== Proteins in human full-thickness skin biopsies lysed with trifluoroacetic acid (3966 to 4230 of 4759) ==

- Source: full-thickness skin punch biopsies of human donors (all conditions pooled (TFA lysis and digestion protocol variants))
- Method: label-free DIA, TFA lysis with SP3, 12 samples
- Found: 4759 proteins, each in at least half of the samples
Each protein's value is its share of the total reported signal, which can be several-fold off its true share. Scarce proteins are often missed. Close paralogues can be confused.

ALG9 (Alpha-1,2-mannosyltransferase ALG9): 3.8 ppm; CYP7B1 (Cytochrome P450 7B1): 3.8 ppm; EML3 (Echinoderm microtubule-associated protein-like 3): 3.8 ppm; HYI (Putative hydroxypyruvate isomerase): 3.8 ppm; POLDIP2 (Polymerase delta-interacting protein 2): 3.8 ppm; NUP188 (Nucleoporin NUP188): 3.8 ppm; CDCP1 (CUB domain-containing protein 1): 3.8 ppm; CDC42BPG (Serine/threonine-protein kinase MRCK gamma): 3.8 ppm; GOLPH3 (Golgi phosphoprotein 3): 3.8 ppm; PARP4 (Protein mono-ADP-ribosyltransferase PARP4): 3.8 ppm.
ARB2A (Cotranscriptional regulator ARB2A): 3.8 ppm; RIDA (2-iminobutanoate/2-iminopropanoate deaminase): 3.8 ppm; SDF4 (45 kDa calcium-binding protein): 3.8 ppm; HECTD1 (E3 ubiquitin-protein ligase HECTD1): 3.8 ppm; AQP3 (Aquaporin-3): 3.8 ppm; MARCKSL1 (MARCKS-related protein): 3.7 ppm; BCS1L (Mitochondrial chaperone BCS1): 3.7 ppm; CNNM3 (Metal transporter CNNM3): 3.7 ppm; ULK3 (Serine/threonine-protein kinase ULK3): 3.7 ppm; BAG2 (BAG family molecular chaperone regulator 2): 3.7 ppm.
NOL3 (Nucleolar protein 3): 3.7 ppm; SYNJ2BP (Synaptojanin-2-binding protein): 3.7 ppm; APP (Amyloid-beta precursor protein): 3.7 ppm; COG4 (Conserved oligomeric Golgi complex subunit 4): 3.7 ppm; RIMOC1 (RAB7A-interacting MON1-CCZ1 complex subunit 1): 3.7 ppm; THOC3 (THO complex subunit 3): 3.7 ppm; GGACT (Gamma-glutamylaminecyclotransferase): 3.7 ppm; EMC8 (ER membrane protein complex subunit 8): 3.7 ppm; KIAA2013 (Uncharacterized protein KIAA2013): 3.7 ppm; BTD (Biotinidase): 3.7 ppm.
RDH13 (Retinol dehydrogenase 13): 3.7 ppm; DCK (Deoxycytidine kinase): 3.7 ppm; CSNK1G3 (Casein kinase I isoform gamma-3): 3.7 ppm; SIRT5 (NAD-dependent protein deacylase sirtuin-5, mitochondrial): 3.6 ppm; NBAS (NBAS subunit of NRZ tethering complex): 3.6 ppm; MAN2C1 (Alpha-mannosidase 2C1): 3.6 ppm; ARID1A (AT-rich interactive domain-containing protein 1A): 3.6 ppm; GALC (Galactocerebrosidase): 3.6 ppm; TIMP3 (Metalloproteinase inhibitor 3): 3.6 ppm; B3GLCT (Beta-1,3-glucosyltransferase): 3.6 ppm.
DNTTIP2 (Deoxynucleotidyltransferase terminal-interacting protein 2): 3.6 ppm; YTHDF3 (YTH domain-containing family protein 3): 3.6 ppm; NUP37 (Nucleoporin Nup37): 3.6 ppm; DMTN (Dematin): 3.6 ppm; SETMAR (Histone-lysine N-methyltransferase SETMAR): 3.6 ppm; UBE2H (Ubiquitin-conjugating enzyme E2 H): 3.6 ppm; REPS1 (RalBP1-associated Eps domain-containing protein 1): 3.6 ppm; RASA4B/RASA4 (Ras GTPase-activating protein 4B): 3.6 ppm; BYSL (Bystin): 3.6 ppm; FCSK (L-fucose kinase): 3.6 ppm.
TBC1D13 (TBC1 domain family member 13): 3.5 ppm; C17orf75 (Protein Njmu-R1): 3.5 ppm; APOBEC3C (DNA dC->dU-editing enzyme APOBEC-3C): 3.5 ppm; IGSF3 (Immunoglobulin superfamily member 3): 3.5 ppm; CDH3 (Cadherin-3): 3.5 ppm; COG3 (Conserved oligomeric Golgi complex subunit 3): 3.5 ppm; EXOSC4 (Exosome complex component RRP41): 3.5 ppm; NCF4 (Neutrophil cytosol factor 4): 3.5 ppm; POLR2H (DNA-directed RNA polymerases I, II, and III subunit RPABC3): 3.5 ppm; TAOK1 (Serine/threonine-protein kinase TAO1): 3.5 ppm.
SLC16A7 (Monocarboxylate transporter 2): 3.5 ppm; SMAD4 (Mothers against decapentaplegic homolog 4): 3.5 ppm; TAPBPL (Tapasin-related protein): 3.5 ppm; PPP6R1 (Serine/threonine-protein phosphatase 6 regulatory subunit 1): 3.5 ppm; CYBB (NADPH oxidase 2): 3.5 ppm; MTMR6 (Phosphatidylinositol-3,5-bisphosphate 3-phosphatase MTMR6): 3.5 ppm; NAAA (N-acylethanolamine-hydrolyzing acid amidase): 3.5 ppm; ATP6V1B1 (V-type proton ATPase subunit B, kidney isoform): 3.5 ppm; WFS1 (Wolframin): 3.5 ppm; ZC3H14 (Zinc finger CCCH domain-containing protein 14): 3.5 ppm.
BLOC1S4 (Biogenesis of lysosome-related organelles complex 1 subunit 4): 3.5 ppm; TXNIP (Thioredoxin-interacting protein): 3.5 ppm; SPINT1 (Kunitz-type protease inhibitor 1): 3.5 ppm; NAA25 (N-alpha-acetyltransferase 25, NatB auxiliary subunit): 3.5 ppm; NARS2 (Asparaginyl-tRNA synthetase): 3.5 ppm; OSBPL11 (Oxysterol-binding protein-related protein 11): 3.5 ppm; ENDOG (Endonuclease G, mitochondrial): 3.5 ppm; SURF1 (Surfeit locus protein 1): 3.5 ppm; NAGLU (Alpha-N-acetylglucosaminidase): 3.5 ppm; KCNAB2 (Voltage-gated potassium channel subunit beta-2): 3.5 ppm.
IL16 (Pro-interleukin-16): 3.5 ppm; FRMD8 (FERM domain-containing protein 8): 3.5 ppm; HPF1 (Histone PARylation factor 1): 3.5 ppm; NDUFAB1 (Acyl carrier protein, mitochondrial): 3.4 ppm; MTA1 (Metastasis-associated protein MTA1): 3.4 ppm; GDPD3 (Lysophospholipase D GDPD3): 3.4 ppm; FMO5 (Flavin-containing monooxygenase 5): 3.4 ppm; IFIT3 (Interferon-induced protein with tetratricopeptide repeats 3): 3.4 ppm; CHAMP1 (Chromosome alignment-maintaining phosphoprotein 1): 3.4 ppm; SLC12A4 (Solute carrier family 12 member 4): 3.4 ppm.
CEP170B (Centrosomal protein of 170 kDa protein B): 3.4 ppm; MGMT (Methylated-DNA--protein-cysteine methyltransferase): 3.4 ppm; RCL1 (RNA 3'-terminal phosphate cyclase-like protein): 3.4 ppm; OVCA2 (Esterase OVCA2): 3.4 ppm; BIN3 (Bridging integrator 3): 3.4 ppm; NRF1 (Nuclear respiratory factor 1): 3.4 ppm; PLXNA1 (Plexin-A1): 3.4 ppm; ALG11 (GDP-Man:Man(3)GlcNAc(2)-PP-Dol alpha-1,2-mannosyltransferase): 3.4 ppm; NTMT1 (N-terminal Xaa-Pro-Lys N-methyltransferase 1): 3.4 ppm; TIA1 (Cytotoxic granule associated RNA binding protein TIA1): 3.4 ppm.
NCBP3 (Nuclear cap-binding protein subunit 3): 3.4 ppm; ABCA6 (ATP-binding cassette sub-family A member 6): 3.4 ppm; ARID1B (AT-rich interactive domain-containing protein 1B): 3.4 ppm; PCMTD1 (Protein-L-isoaspartate O-methyltransferase domain-containing protein 1): 3.4 ppm; PUDP (Pseudouridine-5'-phosphatase): 3.4 ppm; BICDL2 (BICD family-like cargo adapter 2): 3.4 ppm; DPM3 (Dolichol-phosphate mannosyltransferase subunit 3): 3.4 ppm; TMEM119 (Transmembrane protein 119): 3.4 ppm; TMEM154 (Transmembrane protein 154): 3.3 ppm; THOC5 (THO complex subunit 5): 3.3 ppm.
DMAP1 (DNA methyltransferase 1-associated protein 1): 3.3 ppm; ZNF512 (Zinc finger protein 512): 3.3 ppm; DEPTOR (DEP domain-containing mTOR-interacting protein): 3.3 ppm; CELSR1 (Cadherin EGF LAG seven-pass G-type receptor 1): 3.3 ppm; DLG2 (Disks large homolog 2): 3.3 ppm; VPS33A (Vacuolar protein sorting-associated protein 33A): 3.3 ppm; EIF4E3 (Eukaryotic translation initiation factor 4E type 3): 3.3 ppm; IMP3 (U3 small nucleolar ribonucleoprotein protein IMP3): 3.3 ppm; TNFSF13 (Tumor necrosis factor ligand superfamily member 13): 3.3 ppm; ALOX5 (Polyunsaturated fatty acid 5-lipoxygenase): 3.3 ppm.
TRIP11 (Thyroid receptor-interacting protein 11): 3.3 ppm; GHDC (GH3 domain-containing protein): 3.3 ppm; TNFAIP8L3 (Tumor necrosis factor alpha-induced protein 8-like protein 3): 3.3 ppm; CD93 (Complement component C1q receptor): 3.3 ppm; TBL3 (Transducin beta-like protein 3): 3.3 ppm; FDX1 (Adrenodoxin, mitochondrial): 3.3 ppm; PODXL (Podocalyxin): 3.3 ppm; WDR36 (WD repeat-containing protein 36): 3.3 ppm; ELP2 (Elongator complex protein 2): 3.3 ppm; REL (Proto-oncogene c-Rel): 3.3 ppm.
RALGAPB (Ral GTPase-activating protein subunit beta): 3.3 ppm; SNX8 (Sorting nexin-8): 3.3 ppm; MT2A/MT1G/MT1X (Metallothionein-2): 3.2 ppm; ABHD12 (Lysophosphatidylserine lipase ABHD12): 3.2 ppm; LIN7C (Protein lin-7 homolog C): 3.2 ppm; IMP4 (U3 small nucleolar ribonucleoprotein protein IMP4): 3.2 ppm; GIGYF2 (GRB10-interacting GYF protein 2): 3.2 ppm; COPS7B (COP9 signalosome complex subunit 7b): 3.2 ppm; STRIP1 (Striatin-interacting protein 1): 3.2 ppm; GFM2 (Ribosome-releasing factor 2, mitochondrial): 3.2 ppm.
RABGGTB (Geranylgeranyl transferase type-2 subunit beta): 3.2 ppm; PTK2 (Focal adhesion kinase 1): 3.2 ppm; UNC119B (Protein unc-119 homolog B): 3.2 ppm; METTL3 (N(6)-adenosine-methyltransferase catalytic subunit METTL3): 3.2 ppm; PGM2L1 (Glucose 1,6-bisphosphate synthase): 3.2 ppm; PTPRG (Receptor-type tyrosine-protein phosphatase gamma): 3.2 ppm; OSBPL9 (Oxysterol-binding protein-related protein 9): 3.2 ppm; RBM26 (RNA-binding protein 26): 3.2 ppm; USP24 (Ubiquitin carboxyl-terminal hydrolase 24): 3.2 ppm; MFF (Mitochondrial fission factor): 3.2 ppm.
NCALD (Neurocalcin-delta): 3.2 ppm; GATAD2B (Transcriptional repressor p66-beta): 3.2 ppm; ANGPTL2 (Angiopoietin-related protein 2): 3.2 ppm; UTP20 (Small subunit processome component 20 homolog): 3.1 ppm; CPNE2 (Copine-2): 3.1 ppm; MRPL3 (Large ribosomal subunit protein uL3m): 3.1 ppm; ARIH1 (E3 ubiquitin-protein ligase ARIH1): 3.1 ppm; COMMD8 (COMM domain-containing protein 8): 3.1 ppm; EXOSC5 (Exosome complex component RRP46): 3.1 ppm; GNPNAT1 (Glucosamine 6-phosphate N-acetyltransferase): 3.1 ppm.
TRAPPC10 (Trafficking protein particle complex subunit 10): 3.1 ppm; SPPL2A (Signal peptide peptidase-like 2A): 3.1 ppm; PM20D2 (Xaa-Arg dipeptidase): 3.1 ppm; PUM1 (Pumilio homolog 1): 3.1 ppm; RTF1 (RNA polymerase-associated protein RTF1 homolog): 3.1 ppm; PNPLA6 (Patatin-like phospholipase domain-containing protein 6): 3.1 ppm; DIS3L2 (DIS3-like exonuclease 2): 3.1 ppm; TRAPPC13 (Trafficking protein particle complex subunit 13): 3.1 ppm; THSD7A (Thrombospondin type-1 domain-containing protein 7A): 3.1 ppm; RABEP1 (Rab GTPase-binding effector protein 1): 3 ppm.
DHX36 (ATP-dependent DNA/RNA helicase DHX36): 3 ppm; ENPP2 (Autotaxin): 3 ppm; NADSYN1 (Glutamine-dependent NAD(+) synthetase): 3 ppm; PUS1 (Pseudouridylate synthase 1 homolog): 3 ppm; PAF1 (RNA polymerase II-associated factor 1 homolog): 3 ppm; ABCB7 (Iron-sulfur clusters transporter ABCB7, mitochondrial): 3 ppm; IGFBP7 (Insulin-like growth factor-binding protein 7): 3 ppm; EDC3 (Enhancer of mRNA-decapping protein 3): 3 ppm; TCEAL4 (Transcription elongation factor A protein-like 4): 3 ppm; TK2 (Thymidine kinase 2, mitochondrial): 3 ppm.
DNTTIP1 (Deoxynucleotidyltransferase terminal-interacting protein 1): 3 ppm; WARS2 (Tryptophan--tRNA ligase, mitochondrial): 3 ppm; CELF2 (CUGBP Elav-like family member 2): 3 ppm; ANKHD1 (Ankyrin repeat and KH domain-containing protein 1): 3 ppm; WDR44 (WD repeat-containing protein 44): 3 ppm; SELENOO (Protein adenylyltransferase SelO, mitochondrial): 3 ppm; NDUFA2 (NADH dehydrogenase [ubiquinone] 1 alpha subcomplex subunit 2): 3 ppm; DNMBP (Dynamin-binding protein): 3 ppm; INTS3 (Integrator complex subunit 3): 3 ppm; STK26 (Serine/threonine-protein kinase 26): 3 ppm.
TRAFD1 (TRAF-type zinc finger domain-containing protein 1): 3 ppm; BNIPL (Bcl-2/adenovirus E1B 19 kDa-interacting protein 2-like protein): 3 ppm; TM9SF1 (Transmembrane 9 superfamily member 1): 3 ppm; SPTLC3 (Serine palmitoyltransferase 3): 2.9 ppm; RMND5A (E3 ubiquitin-protein transferase RMND5A): 2.9 ppm; GGPS1 (Geranylgeranyl pyrophosphate synthase): 2.9 ppm; PGAP1 (GPI inositol-deacylase): 2.9 ppm; EDF1 (Endothelial differentiation-related factor 1): 2.9 ppm; RBSN (Rabenosyn-5): 2.9 ppm; MRPL28 (Large ribosomal subunit protein bL28m): 2.9 ppm.
PATL1 (Protein PAT1 homolog 1): 2.9 ppm; POM121C (Nuclear envelope pore membrane protein POM 121C): 2.9 ppm; SPTLC2 (Serine palmitoyltransferase 2): 2.9 ppm; COG7 (Conserved oligomeric Golgi complex subunit 7): 2.9 ppm; MYO9B (Unconventional myosin-IXb): 2.9 ppm; TBC1D24 (TBC1 domain family member 24): 2.9 ppm; SERPINB13 (Serpin B13): 2.9 ppm; MOCS3 (Adenylyltransferase and sulfurtransferase MOCS3): 2.9 ppm; PBXIP1 (Pre-B-cell leukemia transcription factor-interacting protein 1): 2.9 ppm; MAN2B2 (Epididymis-specific alpha-mannosidase): 2.9 ppm.
PISD (Phosphatidylserine decarboxylase proenzyme, mitochondrial): 2.9 ppm; OTULINL (Inactive ubiquitin thioesterase OTULINL): 2.9 ppm; NPL (N-acetylneuraminate lyase): 2.9 ppm; TMEM214 (Transmembrane protein 214): 2.9 ppm; EXOSC1 (Exosome complex component CSL4): 2.9 ppm; KIF2A (Kinesin-like protein KIF2A): 2.9 ppm; RFC3 (Replication factor C subunit 3): 2.9 ppm; VSNL1 (Visinin-like protein 1): 2.9 ppm; CASP4 (Caspase-4): 2.9 ppm; THOC7 (THO complex subunit 7): 2.9 ppm.
VKORC1L1 (Vitamin K epoxide reductase complex subunit 1-like protein 1): 2.8 ppm; HK2 (Hexokinase-2): 2.8 ppm; MRPL48 (Large ribosomal subunit protein mL48): 2.8 ppm; NECTIN2 (Nectin-2): 2.8 ppm; DNAJC2 (DnaJ homolog subfamily C member 2): 2.8 ppm; IGSF1 (Immunoglobulin superfamily member 1): 2.8 ppm; SYMPK (Symplekin): 2.8 ppm; ADAM15 (Disintegrin and metalloproteinase domain-containing protein 15): 2.8 ppm; WDFY4 (WD repeat- and FYVE domain-containing protein 4): 2.8 ppm; PPIP5K2 (Inositol hexakisphosphate and diphosphoinositol-pentakisphosphate kinase 2): 2.8 ppm.
RBM22 (Pre-mRNA-splicing factor RBM22): 2.8 ppm; LAMC3 (Laminin subunit gamma-3): 2.8 ppm; SNX33 (Sorting nexin-33): 2.8 ppm; TFPI (Tissue factor pathway inhibitor): 2.8 ppm; MIEN1 (Migration and invasion enhancer 1): 2.8 ppm; PHIP (PH-interacting protein): 2.8 ppm; TARS3 (Threonine--tRNA ligase 2, cytoplasmic): 2.8 ppm; CAPN5 (Calpain-5): 2.8 ppm; RRM1 (Ribonucleoside-diphosphate reductase large subunit): 2.8 ppm; BAZ1B (Tyrosine-protein kinase BAZ1B): 2.8 ppm.
PFDN5 (Prefoldin subunit 5): 2.8 ppm; GABARAP (Gamma-aminobutyric acid receptor-associated protein): 2.8 ppm; YTHDC2 (3'-5' RNA helicase YTHDC2): 2.8 ppm; PRKCB (Protein kinase C beta type): 2.8 ppm; FMO1 (Flavin-containing monooxygenase 1): 2.8 ppm; COMTD1 (Catechol O-methyltransferase domain-containing protein 1): 2.7 ppm; FBXO2 (F-box only protein 2): 2.7 ppm; PTPRK (Receptor-type tyrosine-protein phosphatase kappa): 2.7 ppm; DIMT1 (Dimethyladenosine transferase): 2.7 ppm; PCID2 (PCI domain-containing protein 2): 2.7 ppm.
HEATR1 (HEAT repeat-containing protein 1): 2.7 ppm; GAB1 (GRB2-associated-binding protein 1): 2.7 ppm; ATG5 (Autophagy protein 5): 2.7 ppm; IFI35 (Interferon-induced 35 kDa protein): 2.7 ppm; CTBP2 (C-terminal-binding protein 2): 2.7 ppm; GALNT2 (Polypeptide N-acetylgalactosaminyltransferase 2): 2.7 ppm; OXSM (3-oxoacyl-[acyl-carrier-protein] synthase, mitochondrial): 2.7 ppm; HECA (Headcase protein homolog): 2.7 ppm; IWS1 (Protein IWS1 homolog): 2.7 ppm; CNOT9 (CCR4-NOT transcription complex subunit 9): 2.7 ppm.
CERS4 (Ceramide synthase 4): 2.7 ppm; CDK11A/CDK11B (Cyclin-dependent kinase 11A): 2.7 ppm; EBNA1BP2 (Probable rRNA-processing protein EBP2): 2.7 ppm; AHR (Aryl hydrocarbon receptor): 2.7 ppm; XPO4 (Exportin-4): 2.7 ppm.